**Zymomonas mobilis Methylenetetrahydrofolate reductase (ZMO1747)**

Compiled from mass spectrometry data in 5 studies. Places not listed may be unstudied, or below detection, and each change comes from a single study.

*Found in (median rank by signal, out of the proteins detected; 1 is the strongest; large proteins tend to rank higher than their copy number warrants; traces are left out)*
* cultured cells — rank 610 of 1500 (5 studies, 510 to 680)

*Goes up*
* sucrose-adapted growth vs glucose growth [extracellular fraction (culture supernatant) of Zymomonas mobilis ZM4 expressing Caulobacter crescentus glycosyl hydrolase GH3]: 2-fold (n=3)
* 100% hydrolysate vs minimal medium [Zymomonas mobilis ZM4 cultures grown anaerobically]: 1.6-fold (n=3)